RCA, Ribulose bisphosphate carboxylase/oxygenase activase, chloroplastic, Arabidopsis thaliana [P10896]

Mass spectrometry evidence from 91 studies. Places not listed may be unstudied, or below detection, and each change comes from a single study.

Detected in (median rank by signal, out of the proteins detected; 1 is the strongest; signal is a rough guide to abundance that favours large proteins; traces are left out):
• seedling	#6 of 3800 (21 studies, middle half 3 to 13)
• leaf epidermis	#6 of 3700 (1 study)
• leaf epidermis (Arabidopsis thaliana with Fusarium graminearum)	#6 of 3600 (1 study)
• shoot	#6 of 4100 (6 studies, 1 to 50)
• whole plant	#7 of 4600 (5 studies, 5 to 11)
• seedling (Arabidopsis thaliana with Actinacidiphila cocklensis)	#5 of 2400 (1 study)
• seedling (Arabidopsis thaliana with Actinacidiphila bryophytorum)	#5 of 2400 (1 study)
• leaf	#7 of 2100 (17 studies, middle half 3 to 9)
• rosette	#9 of 2500 (5 studies, 3 to 15)
• mature pollen	#110 of 3700 (1 study)
• cell suspension culture	#200 of 4800 (1 study)
• leaf trichomes	#110 of 940 (1 study)
• phyllosphere (Methylobacterium extorquens with Arabidopsis thaliana)	#320 of 2200 (1 study)
• cultured cells	#580 of 3100 (2 studies, 360 to 800)
• root	#1400 of 4800 (5 studies, 74 to 2600)
• seed	#1900 of 7800 (1 study)
• dry seed	#1500 of 2800 (1 study)

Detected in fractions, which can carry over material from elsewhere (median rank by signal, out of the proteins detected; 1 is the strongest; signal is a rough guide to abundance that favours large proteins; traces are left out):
• leaf nuclei, nuclear extract	#2 of 1600 (1 study)
• leaf, cell wall	#5 of 2300 (1 study)
• leaf, ammonium sulfate fraction	#4 of 1300 (1 study)
• cotyledon, soluble fraction	#8 of 1800 (1 study)
• chloroplasts	#12 of 2000 (2 studies, 8 to 15)
• leaf, chloroplasts	#10 of 1400 (1 study)
• hypocotyl, membranes	#12 of 910 (1 study)
• leaf, membranes	#18 of 2000 (2 studies, 12 to 25)
• leaf, plasmodesmata	#7 of 150 (1 study)
• cell suspension culture, soluble fraction	#80 of 6000 (1 study)
• shoot, thylakoids	#64 of 2600 (1 study)
• leaf, apoplastic fluid	#66 of 1300 (1 study)
• leaf, thylakoid membranes	#63 of 1100 (3 studies, 31 to 72)
• inflorescence, nuclei-enriched extract	#120 of 3200 (1 study)
• seedling, heat-stable proteome	#78 of 650 (1 study)
• thylakoid, grana	#53 of 240 (1 study)
• leaf, endogenous peptides	#58 of 210 (1 study)
• leaf apoplast, apoplastic fluid	#180 of 1800 (1 study)
• hypocotyl, cytosol	#190 of 1700 (1 study)
• leaf, thylakoid BN-PAGE band 2	#120 of 440 (1 study)
• leaf apoplast, apoplastic fluid (Arabidopsis thaliana with Albugo laibachii)	#310 of 2000 (1 study)
• root, plasma membrane	#640 of 4800 (1 study)
• leaf apoplast, apoplastic fluid (Arabidopsis thaliana with Albugo candida)	#480 of 2000 (1 study)
• seed, polysomes	#1300 of 5300 (1 study)
• seed, monosomes	#1700 of 6300 (1 study)

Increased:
• dry seeds of Arabidopsis thaliana; YFP-AFP2 overexpression vs dwa1 dwa2 double mutant, both in dwa1 dwa2 background: 40x (n=3)
• seeds of Arabidopsis thaliana Col-0; 48 h vs 26 h after imbibition: 7.6x (n=3)
• seeds of Arabidopsis thaliana Col-0; 72 h vs 48 h after imbibition: 5.2x (n=3)
• seeds of Arabidopsis thaliana accession Col-0; imbibed (48 h) vs freshly harvested seeds, polysomal fraction: 4.8x (n=3)
• whole seedlings of Arabidopsis thaliana Col-0 grown 3 days in the dark; 8 h white light vs 0 h (etiolated): 2.1x (n=3)
• whole seedlings of Arabidopsis thaliana Col-0 grown 3 days in the dark; 12 h white light vs 0 h (etiolated): 3.3x (n=3)
• whole seedlings of Arabidopsis thaliana Col-0 grown 3 days in the dark; 24 h white light vs 0 h (etiolated): 12x (n=3)
• whole seedlings of Arabidopsis thaliana Col-0 grown 3 days in the dark; 48 h white light vs 0 h (etiolated): 24x (n=3); this study has 2 more such comparisons
• Arabidopsis thaliana cell suspension cultures; light-grown vs dark-grown: 3.3x (n=4)

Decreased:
• rosette leaves of hydroponically grown Arabidopsis thaliana Col-0 plants; iron deficiency vs control: 1.5x (n=4)
• rosette leaves of hydroponically grown Arabidopsis thaliana Col-0 plants; simultaneous copper and iron deficiency vs control: 1.6x (n=4)
• leaves of Arabidopsis thaliana; amiNAA10 knockdown vs wild type: 1.7x (n=3)
• leaves of 28-day-old Arabidopsis thaliana plants; pNHP2 line vs wild type: 1.5x (n=3)
• seeds of Arabidopsis thaliana accession Cvi-0; imbibed (48 h) vs after-ripened seeds, monosomal fraction: 5x (n=3)
• seeds of Arabidopsis thaliana accession Cvi-0 vs seeds of Arabidopsis thaliana accession Col-0; Cvi-0 vs Col-0, imbibed seeds, monosomal fraction: 6.9x (n=3)
• seeds of Arabidopsis thaliana accession Cvi-0 vs seeds of Arabidopsis thaliana accession Col-0; Cvi-0 vs Col-0, imbibed seeds, polysomal fraction: 9.1x (n=3)
• seedlings of Arabidopsis thaliana Col-0; gun1-101 clpc1 double mutant (20 days) vs wild type (11 days): 1.7x (n=3)
• 10-day-old Arabidopsis thaliana Col-0 seedlings grown in liquid culture; flg22 (16 h) vs untreated: 1.6x (n=4)
• 3-day-old Arabidopsis thaliana seedlings; bpg2 mutant with heterozygous uS10c deletion vs wild type: 2.8x (n=3)
• seedlings of Arabidopsis thaliana Col-0; 150 mM NaCl for 2 days vs untreated, in Col-0: 2.6x (n=3)
• 6-day-old Arabidopsis thaliana Col-0 seedlings; lincomycin vs untreated, in Col-0: 18x (n=3)
• 6-day-old Arabidopsis thaliana gun1-102 mutant seedlings; lincomycin vs untreated, in gun1-102 mutant: 16x (n=3)
• whole Arabidopsis thaliana plants; var1-1 mutant vs wild type, under cold stress at 12 °C: 3x (n=3)
• Arabidopsis thaliana Col-0 plants; carbon starvation vs control with carbon: 2.3x (n=4)
• Arabidopsis thaliana Col-0 plants; nitrogen starvation vs control with nitrogen: 4x (n=4)
• Arabidopsis thaliana plants; carbon starvation vs control with carbon, in atg5 knockout: 2.2x (n=4)
• Arabidopsis thaliana plants; nitrogen starvation vs control with nitrogen, in atg5 knockout: 5.3x (n=4); this study has 4 more such comparisons

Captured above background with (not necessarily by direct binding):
• streptavidin pull-downs of biotinylated proteins from 4-day-old Arabidopsis thaliana seedlings; PNET1-TurboID pull-down vs wild type: 2x (n=2)
• anti-GFP pull-downs from three-week-old Arabidopsis thaliana plants; SWP73A-YFP pull-down vs YFP-only control: 2.7x (n=6)
• anti-GFP pull-downs from three-week-old Arabidopsis thaliana plants; SWP73B-YFP pull-down vs YFP-only control: 2.4x (n=6)
• anti-GFP pull-downs from 3-week-old Arabidopsis thaliana plants; AtMC3-GFP pull-down vs wild-type (no GFP) pull-down, both well-watered: 2.2x (n=4)

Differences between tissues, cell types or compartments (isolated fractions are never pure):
• Arabidopsis thaliana; purified trichomes vs trichome-depleted leaf: 24x lower (n=4)

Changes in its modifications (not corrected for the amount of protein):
• T78 phosphorylation (P10896): rosettes of Arabidopsis thaliana plants; ZT12 vs ZT0 in wild type: 11x lower (n=4)